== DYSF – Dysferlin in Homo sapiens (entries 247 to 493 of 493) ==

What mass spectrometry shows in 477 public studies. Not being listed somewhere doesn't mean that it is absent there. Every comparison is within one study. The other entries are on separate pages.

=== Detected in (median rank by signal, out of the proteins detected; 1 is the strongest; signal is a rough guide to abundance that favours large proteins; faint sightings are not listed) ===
  organotypic epidermis [no. 3500 of 6700 (1 study)]
  HFFF-TERT fibroblasts (Homo sapiens with Human betaherpesvirus 5) [no. 3600 of 7000 (2 studies, 2800 to 4400)]
  breast tumor [no. 3000 of 4900 (3 studies, 1700 to 3500)]
  KG-1a cells [no. 3400 of 6000 (1 study)]
  Kasumi-1 cells [no. 3400 of 5900 (1 study)]
  RPTEC/TERT1 cells [no. 2800 of 4000 (1 study)]
  exocrine pancreas parenchyma [no. 3400 of 5900 (1 study)]
  white matter [no. 3700 of 6900 (1 study)]
  substantia nigra [no. 3300 of 5200 (1 study)]
  transplanted colon organoids [no. 3700 of 6700 (1 study)]
  germinal vesicle oocytes [no. 3500 of 6000 (1 study)]
  HFFF2 cells (Homo sapiens with Human betaherpesvirus 5) [no. 3700 of 6800 (1 study)]
  carotid atherosclerotic plaque [no. 3000 of 4400 (1 study)]
  iPSC-derived neurons [no. 3700 of 6400 (2 studies, 3100 to 4200)]
  iPSC-derived astrocytes (Homo sapiens with JC polyomavirus) [no. 4000 of 7600 (1 study)]
  colon goblet cells [no. 3800 of 6800 (1 study)]
  U1 cells (Homo sapiens with Human immunodeficiency virus 1) [no. 3700 of 6400 (1 study)]
  iPSC-derived astrocytes [no. 3800 of 6800 (2 studies, 3100 to 4600)]
  pancreatic stroma [no. 3400 of 5300 (1 study)]
  pancreas [no. 3400 of 5500 (2 studies, 2800 to 4100)]
  colon organoids [no. 4000 of 7500 (1 study)]
  T24 cells [no. 4100 of 7700 (2 studies, 1800 to 6400)]
  NT2-D1 cells [no. 3300 of 4800 (1 study)]
  medulloblastoma [no. 4300 of 8200 (1 study)]
  SW480 cells [no. 4200 of 7900 (1 study)]
  tonsil [no. 3400 of 5000 (1 study)]
  ovarian tumor [no. 4200 of 7700 (2 studies, 3100 to 5300)]
  medulloblastoma tumor [no. 4400 of 8300 (1 study)]
  SIG-M5 cells [no. 3700 of 5800 (1 study)]
  HaCaT cells [no. 4500 of 8400 (3 studies, 2400 to 5300)]
  OVSAHO cells [no. 3500 of 5000 (1 study)]
  foreskin fibroblasts [no. 4700 of 8800 (1 study)]
  embryonic stem cells [no. 4200 of 7200 (5 studies, 2800 to 6100)]
  MFM223 and MDA-MB-231 cells [no. 4300 of 6900 (1 study)]
  mobilized peripheral blood CD34+ cells [no. 4700 of 8300 (1 study)]
  induced neurons [no. 4500 of 7600 (1 study)]
  brain [no. 4100 of 6300 (1 study)]
  mesangial cells [no. 4300 of 6800 (1 study)]
  Huh7 cells [no. 4900 of 8600 (4 studies, 4700 to 6800)]
  2-cell embryo [no. 4200 of 6100 (1 study)]
  SK-MEL-28 cells [no. 5600 of 11000 (1 study)]
  H460 cells [no. 4400 of 6500 (1 study)]
  Huh7 cells (Homo sapiens with MERS coronavirus) [no. 4500 of 6900 (1 study)]
  KYSE-270 cells [no. 5000 of 8300 (1 study)]
  MCF10A cells [no. 5100 of 8400 (2 studies, 5000 to 5100)]
  THP-1 macrophages (Homo sapiens with Vaccinia virus) [no. 4800 of 7200 (1 study)]
  NCI-H660 cells [no. 5500 of 9500 (1 study)]
  NCI-H1975 cells [no. 5200 of 7900 (1 study)]
  HEK293 cells [no. 6100 of 11000 (1 study)]
  fibroblasts (Homo sapiens with Murine respirovirus) [no. 5100 of 7300 (1 study)]
  leukemic stem/progenitor cells [no. 5400 of 7800 (1 study)]
  cultured cancer cells [no. 5700 of 8300 (1 study)]
  1321N1 cells [no. 7100 of 11000 (1 study)]
  LS180 cells [no. 7300 of 11000 (1 study)]

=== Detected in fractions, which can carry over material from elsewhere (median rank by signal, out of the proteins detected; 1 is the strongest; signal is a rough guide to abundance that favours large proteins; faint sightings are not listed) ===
  glomerulus, cellular fraction [no. 44 of 2300 (1 study)]
  myoblasts, membranes [no. 57 of 3000 (1 study)]
  metastatic melanoma tissue, extracellular vesicles [no. 150 of 6000 (1 study)]
  RPE1 cells, chromatin [no. 140 of 4600 (1 study)]
  kidney tubulointerstitium, cellular fraction [no. 120 of 2000 (1 study)]
  MRC-5 cells, membranes [no. 150 of 2800 (1 study)]
  MOLM-14 cells, extracellular vesicles [no. 240 of 2800 (1 study)]
  skeletal muscle, mitochondria-enriched fraction [no. 200 of 1100 (1 study)]
  placenta, extracellular matrix [no. 200 of 1100 (1 study)]
  saliva, extracellular vesicles [no. 260 of 1100 (1 study)]
  iPSC-derived astrocytes, extracellular vesicles [no. 490 of 3600 (1 study)]
  K562 cells, mitochondria [no. 470 of 3100 (1 study)]
  iPSC-derived astrocytes, extracellular vesicles (Homo sapiens with JC polyomavirus) [no. 510 of 3600 (1 study)]
  spinal cord, synaptoneurosomes [no. 650 of 5500 (1 study)]
  appendix, lysosome-enriched fraction [no. 440 of 2100 (1 study)]
  MOLM-13 cells, mitochondria [no. 450 of 2100 (1 study)]
  PNT2 cells, membranes [no. 580 of 3000 (1 study)]
  MDA-MB-231 cells, extracellular vesicles [no. 490 of 1800 (1 study)]
  liver, microsomes [no. 770 of 3800 (1 study)]
  ARPE-19 cells, early endosomes [no. 660 of 2600 (1 study)]
  cerebral cortex, microvessels [no. 1100 of 6100 (1 study)]
  myotubes, culture medium [no. 700 of 2500 (1 study)]
  rhabdomyosarcoma cells, membranes [no. 940 of 4500 (1 study)]
  umbilical vein endothelial cells, mitochondria [no. 800 of 2900 (1 study)]
  PC-3 cells, membranes [no. 1300 of 4600 (1 study)]

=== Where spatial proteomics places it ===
  plasma membrane [U2OS cells, SGBS preadipocytes, iNeurons, CFBE41o- cells]

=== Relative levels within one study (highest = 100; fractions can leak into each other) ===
  biliary tract cancer cell lines 100, pleura cancer cell lines 74, thyroid cancer cells 38, pancreas cancer cell lines 37, down to autonomic ganglia cancer cell lines 6
  HBMEC/ciB cells plasma membrane 100, HBMEC/ciB cells crude membranes 51, hCMEC/D3 cells plasma membrane 44, hCMEC/D3 cells crude membranes 21
  HCC70 cells 100, HCC1937 cells 49, HCC1187 cells 19, SK-BR-3 cells 18, down to LCC2 cells 14
  MDA-MB-157 cells 100, HCC1143 cells 87, HCC38 cells 81, SUM149PT cells 46, down to T47D cells 27
  MDA-MB-231 cells 100, MDA-MB-468 cells 44, HCC1937 cells 25, MDA-MB-453 cells 20, down to SUM185PE cells 18
  Kupffer cells 100, liver sinusoidal endothelial cells 99, hepatocytes 19, hepatic stellate cells 10
  embryoid bodies 100, embryonic stem cells 51, foreskin fibroblasts 45
  MOLM-13 cells 100, ME-1 cells 89, SKM-1 cells 65, OCI-AML2 cells 29, down to SET-2 cells 1
  KOPN-8 cells 100, SUP-B15 cells 43, MHH-CALL-2 cells 26, NALL-1 cells 20, down to RPMI-8402 cells 2
  SU.86.86 cells 100, KYSE-270 cells 38
  PNT2 cells membranes 100
  HUVEC 100, iPSC-derived endothelial cells 33, induced pluripotent stem cells 5
  RPE1 cells 100, U2OS cells 25, HCT116 cells 7, HEK293T cells 3
  Panc 10.05 cells 100, SW1990 cells 90, PANC-1 cells 30
  K562 cells 100, GAMG cells 29, U2OS cells 26, HepG2 cells 1, down to HEK293 cells 1
  GIN31 cells 100, GIN28 cells 37
  GIN31 cells membranes 100, GIN28 cells membranes 53, GIN8 cells membranes 48
  SK-OV-3 cells 100, OVSAHO cells 49, CaOV3 cells 29
  NOMO-1 cells 100, K562 cells 19, MOLM-16 cells 5
  fractions of MDA-MB-231 cells: large extracellular vesicles 100, small extracellular vesicles 74, blebbisomes 71, motile vesicles 46

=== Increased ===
  7 days storage vs immediate processing, citrate tube [large extracellular vesicles isolated from blood plasma of healthy adults]: quantified only in Citrate 7 d (n=3)
  inflamed Crohn's disease vs non-IBD control [colon mucosa from surgical resections of humans]: 2.8x (n=8)
  colorectal cancer vs adenoma [colorectal carcinoma tissue vs colorectal adenoma tissue]: 1.8x (n=30)
  Torin vs DMSO [cultured human cells (FamC set)]: 1.5x (n=4)
  Torin plus ATR inhibitor vs Torin alone [cultured human cells (FamC set)]: 1.3x (n=4)
  Torin vs DMSO [cultured human cells (FamB set)]: 1.3x (n=4)
  Torin plus ATR inhibitor vs Torin alone [cultured human cells (FamB set)]: 1.5x (n=4)
  embryoid body differentiation vs undifferentiated stem cells [embryoid bodies differentiated from human HS980 embryonic stem cells vs human HS980 embryonic stem cells]: 1.9x (n=3)
  doxycycline-induced EWSR1-FLI1 knockdown vs untreated [human EW-22 Ewing sarcoma cells with doxycycline-inducible EWSR1-FLI1 shRNA]: 2.9x (n=3)
  doxycycline-induced EWSR1-FLI1 knockdown vs untreated [human EW-7 Ewing sarcoma cells with doxycycline-inducible EWSR1-FLI1 shRNA]: 2.5x (n=3)
  TM9SF2 knockdown vs non-targeting shRNA control [human H460 lung cancer cells]: 1.7x (n=3)
  chloroquine vs untreated [human Hap1 cells]: 2.1x (n=2)
  HNF4A SUMO consensus motif mutant (K365R, D367A) vs wild type, at day 9 [hepatic progenitor cells (day 9 of differentiation) derived from human embryonic stem cells]: 2.2x (n=4)
  serum-free substitute vs fetal bovine serum at seeding, 3 weeks culture [3D spheroids of primary human hepatocytes]: 1.6x (n=4)
  testosterone, follistatin and myokine cocktail combined vs untreated [human embryonic stem cell-derived skeletal muscle myotubes (GENEA016 line) differentiated in culture]: 1.6x (n=3)
  follistatin vs untreated [human embryonic stem cell-derived skeletal muscle myotubes (GENEA016 line) differentiated in culture]: 1.9x (n=3)
  venetoclax-azacitidine resistant subline vs parental [human HL-60 acute myeloid leukemia cells]: quantified only in resistant (n=4)
  PSTK knockout vs wild type [human HT-1080 cells]: 7.2x (n=5)
  PSTK knockout vs wild type, both treated with BSO [human HT-1080 cells]: 6.7x (n=5)
  ionizing radiation-induced senescence vs proliferating cells [human hTERT RPE-1 retinal pigment epithelial cells]: 2.6x (n=4)
  day 7 vs day 0 of differentiation [human imBMEP-A immortalized bone marrow erythroid progenitor cells]: 16x (n=8)
  replicative senescent vs proliferative [NP-40-insoluble fraction of human IMR90 lung fibroblasts]: 2.9x (n=4)
  replicative senescent vs proliferative, both ATP-supplemented [NP-40-insoluble fraction of human IMR90 lung fibroblasts]: 3.1x (n=4)
  replicative senescent vs proliferative [NP-40-soluble fraction of human IMR90 lung fibroblasts]: quantified only in Senescent (n=4)
  serum starvation (0.01% FBS, 1 day) vs complete medium [proliferative early-passage human IMR90 lung fibroblasts]: 2.2x (n=3)
  replicative senescent vs proliferative cells [human IMR90 lung fibroblasts]: 1.7x (n=4)
  replicative senescence vs proliferative cells [human IMR90 lung fibroblasts]: quantified only in Senescent (n=4)
  replicative senescence vs proliferative [human IMR90 lung fibroblasts]: 4.1x (n=4)
  replicative senescence vs proliferative, both treated with 8 uM Bortezomib for 4 h [human IMR90 lung fibroblasts]: 2.6x (n=4)
  induced hepatocytes vs iPSCs, both control [induced hepatocytes differentiated from human iPSCs in culture vs human induced pluripotent stem cells]: 2.4x (n=5)
  ATG12 knockout vs wild type [day-12 induced neurons derived from human H9 embryonic stem cells]: 1.8x (n=3)
  iPSC 201B7 vs parental dermal fibroblasts [human induced pluripotent stem cells 201B7 vs human dermal fibroblasts HDF1388 in culture]: quantified only in iPSC (n=3)
  aneurysm tissue without thrombus vs control aorta [infrarenal abdominal aorta tissue from human adults]: 3.5x (n=5)
  day 60 vs day 5 of maturation, wild type [human iPSC-derived cardiomyocytes]: 5.8x (n=3)
  day 60 vs day 5 of maturation, cTnC D65A mutant [human iPSC-derived cardiomyocytes]: 3.9x (n=3)
  iPSC-derived endothelial cells (day 21) vs undifferentiated iPSCs [human iPSC-derived endothelial cells vs human induced pluripotent stem cells]: 7x (n=3)
  day 5 vs day 3 of doxycycline-induced NGN3 differentiation [human NGN3-inducible iPSC-derived neurons (NGN3m line) differentiated in culture]: 3.6x (n=3)
  chronic BRAF-inhibitor resistant vs parental, both DMSO-treated [human K029A melanoma cells]: 2.2x (n=3)
  day 18 vs day 14 of differentiation [iPSC-derived human kidney organoids, cellular fraction]: quantified only in day 18 (n=3)
  differentiation day 3 (72 h) vs proliferating myoblasts (day -1) [immortalized human KM155C25 skeletal muscle satellite cells]: 1.5x (n=3)
  differentiation day 4 (96 h) vs proliferating myoblasts (day -1) [immortalized human KM155C25 skeletal muscle satellite cells]: 1.9x (n=3)
  hepatocellular carcinoma tumor vs adjacent non-tumorous liver [immune cell-depleted cell pellets (tumor, hepatocyte and stromal cells) from liver tissue of patients with hepatocellular carcinoma]: 2x (n=29)
  CL1-5 cell line vs CL1-0 cell line [membrane proteins from human lung adenocarcinoma cell lines]: quantified only in CL1-5 (n=3)
  TGF-β1 (10 days) vs untreated [human MCF10A cells]: 1.4x (n=2)
  palbociclib (7 days) vs DMSO, in serum-containing medium [human MDA-MB-231 breast cancer cells]: 3.1x (n=2)
  palbociclib (7 days) vs DMSO, serum-free medium for the last 24 h [human MDA-MB-231 breast cancer cells]: 2.7x (n=3)
  radioresistant vs parental (radiosensitive) [human MDA-MB-231 triple-negative breast cancer cells]: 2.1x (n=3)
  Plasmax vs DMEM culture medium [human MDA-MB-231BR breast cancer cells]: quantified only in Plasmax (n=3)
  PMA (96 h) vs untreated [human MO3.13 oligodendroglial cell line]: 5.5x (n=3)
  PMA vs untreated [human MO3.13 oligodendroglial cell line]: 4.2x (n=3)
  day 10 vs day 1 of differentiation, without IGF1 [primary human myotubes differentiated in culture from skeletal muscle myoblasts in serum-free medium]: 2.7x (n=4)
  day 10 vs day 1 of differentiation, with IGF1 [primary human myotubes differentiated in culture from skeletal muscle myoblasts in serum-free medium]: 3.8x (n=4)
  5 uM brequinar (24 h) vs DMSO [human PaTu-8988T pancreatic cancer cells]: 1.3x (n=3)
  compound T (48 h) vs DMSO [human PC3 cells]: 1.7x (n=3)
  late-stage vs early-stage model [bioprinted 3D vascularized placenta barrier tissue models made from primary human trophoblasts and stroma cells]: 1.6x (n=3)
  doxycycline-induced EWSR1-FLI1 knockdown vs untreated [human RD-ES Ewing sarcoma cells with doxycycline-inducible EWSR1-FLI1 shRNA]: 1.7x (n=3)
  palbociclib 6 days vs 2 days [human RPE1 cells arrested in G1 with palbociclib]: 1.6x (n=3)
  palbociclib alone (enlarged) vs palbociclib plus Torin1 for 6 days [human RPE1 cells arrested in G1 with palbociclib]: 1.5x (n=3)
  enlarged cells vs contact-inhibited cells, both in palbociclib for 6 days [human RPE1 cells arrested in G1 with palbociclib]: 1.4x (n=3)
  10 µM TBBPA vs DMSO (8 days) [in vitro differentiated human SGBS adipocytes]: 2.8x (n=4)
  10 µM TCBPA vs DMSO (8 days) [in vitro differentiated human SGBS adipocytes]: 1.5x (n=4)
  skin incision vs contralateral non-incised skin [skin biopsies of human volunteers]: 3x (n=21)
  2 days after wounding vs 1 day after wounding [full-thickness skin biopsies from leg wounds of healthy older adults]: 2.1x (n=14)
  7 days after wounding vs 1 day after wounding [full-thickness skin biopsies from leg wounds of healthy older adults]: 1.3x (n=14)
  periprosthetic joint infection vs non-infectious arthroplasty failure [sonicate fluid from arthroplasty components removed at revision surgery from people]: 9.2x (n=24)
  MVA infection (12 h) vs mock-infected (12 h) [PMA-differentiated human THP-1 macrophages]: 1.5x (n=2)
  MVA infection with cytosine arabinoside (12 h) vs mock-infected (12 h) [PMA-differentiated human THP-1 macrophages]: 1.4x (n=2)
  PMA-differentiated M0 macrophages vs undifferentiated THP-1 monocytes [PMA-differentiated human THP-1 macrophages vs human THP-1 cells]: 11x (n=3)
  2% DMSO vs N2B27 medium without DMSO [human naive pluripotent stem cells differentiated in 2D culture toward trophectoderm]: 2.5x
  TA shRNA knockdown vs wild type (10 days) [human WaGa Merkel cell carcinoma cells]: 2.8x (n=3)

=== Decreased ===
  paraquat (100 µM, 24 h) vs untreated [primary human brain microvascular endothelial cells]: 1.8x (n=3)
  triple-negative breast tumor vs matched adjacent non-tumor tissue [surgically resected breast tissue from patients with triple-negative breast cancer]: 2.1x (n=9)
  DZNep vs vehicle, SARS-CoV infected [primary normal human bronchial epithelial cells (NHBE) grown in culture]: 1.8x (n=6)
  development group (neonates and infants) vs children and adults [brain microvessels isolated from post-mortem human cortex]: 3.6x (n=10)
  doxycycline-induced EWSR1-ERG knockdown vs untreated [human CHLA-25 Ewing sarcoma cells with doxycycline-inducible EWSR1-ERG shRNA]: 1.7x (n=3)
  primary colorectal carcinoma vs normal adjacent mucosa [colon tissue of patients with metastatic colorectal cancer]: 2.6x (n=4)
  cortical organoids (IDMA medium) vs undifferentiated iPSCs [10-week cortical organoids differentiated from human induced pluripotent stem cells vs human induced pluripotent stem cells (UCLiOO017-A-1 line)]: quantified only in iPSC (n=3)
  Plasmax vs DMEM culture medium [human CRL-1620 brain cancer cells]: quantified only in DMEM (n=3)
  rosiglitazone vs solvent control [adipocytes differentiated in culture from stromal vascular fraction cells of human subcutaneous adipose tissue]: 3.3x (n=7)
  embryoid bodies vs iPSCs [embryoid bodies differentiated from human hi12 iPSCs vs human hi12 induced pluripotent stem cells]: 2.4x (n=3)
  embryoid body differentiation vs undifferentiated stem cells [embryoid bodies differentiated from human H9 embryonic stem cells vs human H9 embryonic stem cells]: 1.3x (n=3)
  neoplastic parenchyma vs histologically healthy acinar parenchyma [microdissected parenchymal regions of pancreas from pancreatic ductal adenocarcinoma patients]: 2.3x (n=9)
  5 µM FRB44 vs untreated [patient-derived GNS166 glioma stem cells cultured as adherent neural stem cell cultures]: 1.7x (n=4)
  5 µM FRB56 vs untreated [patient-derived GNS166 glioma stem cells cultured as adherent neural stem cell cultures]: 1.7x (n=4)
  HNF4A DNA-binding domain deletion vs wild type, at day 9 [hepatic progenitor cells (day 9 of differentiation) derived from human embryonic stem cells]: 7.5x (n=4)
  HNF4A DNA-binding domain deletion vs wild type, at day 16 [immature hepatocytes (day 16 of differentiation) derived from human embryonic stem cells]: 8x (n=4)
  DMAG-17 (3 days) vs untreated [proliferative early-passage human IMR90 lung fibroblasts]: quantified only in untreated (n=3)
  day 2 vs day 0 of neuronal differentiation [H9 human embryonic stem cells differentiating into induced neurons by NGN2 induction]: 1.7x (n=2)
  day 4 vs day 0 of neuronal differentiation [H9 human embryonic stem cells differentiating into induced neurons by NGN2 induction]: 1.7x (n=2)
  day 6 vs day 0 of neuronal differentiation [H9 human embryonic stem cells differentiating into induced neurons by NGN2 induction]: 2.2x (n=2)
  day 8 vs day 0 of neuronal differentiation [H9 human embryonic stem cells differentiating into induced neurons by NGN2 induction]: 2.8x (n=2); this study has 2 more such comparisons
  day 7 of neuronal induction vs undifferentiated iPSCs [human iPSC-derived cells carrying doxycycline-inducible NGN2, cultured feeder-free]: 2.4x (n=3)
  JC polyomavirus infection (day 14) vs mock infection [small extracellular vesicles from the supernatant of human iPSC-derived astrocytes]: 1.8x (n=4)
  JC polyomavirus infection (day 21) vs mock infection [small extracellular vesicles from the supernatant of human iPSC-derived astrocytes]: 1.8x (n=4)
  JC polyomavirus infection (day 28) vs mock infection [small extracellular vesicles from the supernatant of human iPSC-derived astrocytes]: 1.9x (n=4)
  day 17 of differentiation vs day 0 [human induced pluripotent stem cells differentiated into keratinocytes in culture]: 1.8x (n=5)
  passage 0 vs day 17 of differentiation [human induced pluripotent stem cells differentiated into keratinocytes in culture]: quantified only in Day 17 (n=5)
  IFNγ plus LPS vs IL-4 (48 h) [macrophages differentiated from human induced pluripotent stem cells]: 1.5x (n=3)
  day 3 of neuronal differentiation vs undifferentiated iPSCs [human KOLF2.1J iPSCs differentiated into neurons in culture]: 2.9x (n=5)
  day 7 of neuronal differentiation vs undifferentiated iPSCs [human KOLF2.1J iPSCs differentiated into neurons in culture]: 2.9x (n=5)
  day 10 of neuronal differentiation vs undifferentiated iPSCs [human KOLF2.1J iPSCs differentiated into neurons in culture]: 2.2x (n=5)
  day 28 of neuronal differentiation vs undifferentiated iPSCs [human KOLF2.1J iPSCs differentiated into neurons in culture]: 1.7x (n=5)
  day 1 vs day 0 of doxycycline-induced NGN3 differentiation [human NGN3-inducible iPSC-derived neurons (NGN3m line) differentiated in culture]: 1.6x (n=3)
  day 3 vs day 0 of doxycycline-induced NGN3 differentiation [human NGN3-inducible iPSC-derived neurons (NGN3m line) differentiated in culture]: 8.4x (n=3)
  day 5 vs day 0 of doxycycline-induced NGN3 differentiation [human NGN3-inducible iPSC-derived neurons (NGN3m line) differentiated in culture]: 2.2x (n=3)
  day 4 of differentiation vs day 0 iPSCs [human Ff-I01 iPSCs differentiated into hepatocyte-like cells in 2D culture]: 4.7x (n=2)
  day 7 of differentiation vs day 0 iPSCs [human Ff-I01 iPSCs differentiated into hepatocyte-like cells in 2D culture]: 4.7x (n=3)
  day 9 of differentiation vs day 0 iPSCs [human Ff-I01 iPSCs differentiated into hepatocyte-like cells in 2D culture]: 3.5x (n=3)
  day 11 of differentiation vs day 0 iPSCs [human Ff-I01 iPSCs differentiated into hepatocyte-like cells in 2D culture]: 2.3x (n=3)
  lung tumor vs normal tumor-adjacent tissue [lung tissue of non-small cell lung cancer patients]: 2.3x (n=25)
  transformed M1B26 cells vs MCF10A cells [FACS-sorted green-labelled human M1B26 cells (transformed MCF10A derivative) vs FACS-sorted red-labelled human MCF10A breast epithelial cells]: 1.7x (n=5)
  M1 macrophages vs monocytes [monocyte-derived myeloid cells from healthy human blood donors vs monocytes from healthy human blood donors]: 2.4x (n=3)
  M2 macrophages vs monocytes [monocyte-derived myeloid cells from healthy human blood donors vs monocytes from healthy human blood donors]: 3.2x (n=3)
  wild-type CXCR4 overexpression vs control [human MDA-MB-231 breast cancer cells]: 2.5x (n=3)
  M1 polarization (LPS + IFN-gamma) vs M2 polarization (IL-4 + IL-13) [in vitro polarized macrophages derived from blood monocytes of healthy donors]: 2.4x (n=3)
  CAF-induced MDSC vs immature dendritic cells [monocyte-derived myeloid cells from healthy human blood donors]: 2.4x (n=3)
  long-term zinc treatment vs untreated [human PC-3 prostate cancer cells]: 6.1x (n=3)
  cisplatin-induced drug-resistant cells vs parental [single human PC3 prostate cancer cells]: 1.8x (n=72)
  STAU1 knockdown vs control [human RD embryonal rhabdomyosarcoma cells]: 3.1x (n=3)
  RAB18 knockout vs wild type [human RPE1 cells]: 2x (n=3)
  rosiglitazone vs DMSO (4 days) [in vitro differentiated human SGBS adipocytes]: 2.3x (n=4)
  rosiglitazone vs DMSO (8 days) [in vitro differentiated human SGBS adipocytes]: 2x (n=3)
  10 µM TBBPS vs DMSO (8 days) [in vitro differentiated human SGBS adipocytes]: 1.7x (n=4)
  primary ciliary dyskinesia vs cystic fibrosis before therapy [sputum of adults and adolescents]: 1.9x (n=29)
  SW620 vs SW480 cells [human SW620 colorectal adenocarcinoma cells vs human SW480 colorectal adenocarcinoma cells]: 2.8x (n=3)
  CPSF6 knockdown vs non-silencing control, both at 37 °C [human U-2 OS osteosarcoma cells]: quantified only in control 37 °C (n=4)
  CPSF6 knockdown vs non-silencing control, both at 39 °C [human U-2 OS osteosarcoma cells]: quantified only in control 39 °C (n=4)
  32 °C vs 37 °C in non-silencing control cells [human U-2 OS osteosarcoma cells]: 1.6x (n=4)

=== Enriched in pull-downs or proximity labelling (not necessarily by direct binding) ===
  TMEM192-HA Lyso-IP of wild type cells vs cells without HA tag [anti-HA Lyso-IP from human ARPE19 cells]: 2.7x (n=4)

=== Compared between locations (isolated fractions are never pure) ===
  primary adipocytes vs stromal vascular fraction [Homo sapiens]: 3.1x lower (n=7)
  blood outgrowth endothelial cells vs umbilical vein endothelial cells, both untreated [Homo sapiens]: 1.7x higher (n=3)
  immune-enriched vs tumor-enriched cellular neighborhood [archival FFPE triple-negative breast cancer tissue, laser-microdissected cellular neighborhoods]: 2.6x higher (n=4)
  isolated cerebral vessels vs bulk cortical tissue [cortical brain tissue of healthy adult humans]: 9.1x higher (n=4)
  fibroblastic foci vs IPF alveoli [laser-capture microdissected formalin-fixed lung tissue from humans]: 2.4x lower (n=12)
  plasma membrane vs crude membrane in HBMEC/ciB cells [Homo sapiens HBMEC/ciB cells]: 1.9x higher (n=3)
  HBMEC/ciB vs hCMEC/D3 plasma membrane [Homo sapiens plasma membrane]: 2.2x higher (n=3)
  plasma membrane vs crude membrane in hCMEC/D3 cells [Homo sapiens hCMEC/D3 cells]: 2x higher (n=3)
  immortalized HCMEC/D3 cells vs primary HBMVEC [Homo sapiens]: 12x lower (n=3)
  HLE cells vs PH5CH hepatocytes [Homo sapiens]: 9.2x lower (n=3)
  HUVECs vs iPSCs [Homo sapiens]: 20x higher (n=3)
  liver sinusoidal endothelial cells vs hepatocytes [Homo sapiens]: 5.1x higher (n=3)
  low-density vs normal-density neutrophils, both from G-CSF-treated donors [Homo sapiens]: 2.7x lower (n=6)
  low-density vs normal-density neutrophils, both after surgery [Homo sapiens]: 2.1x lower (n=4)
  blood vessels vs alveoli [laser-microdissected formalin-fixed paraffin-embedded lung sections from people with idiopathic pulmonary fibrosis]: 1.7x higher (n=3)
  MoVes vs small EVs [extracellular vesicles from human MDA-MB-231 breast cancer cells]: 1.5x lower (n=3)
  monocytes vs CD8+ T cells [Homo sapiens]: quantified only in Monocytes (n=4)
  fibroblast-like synoviocytes vs mesenchymal stromal cells [Homo sapiens]: 32x lower (n=5)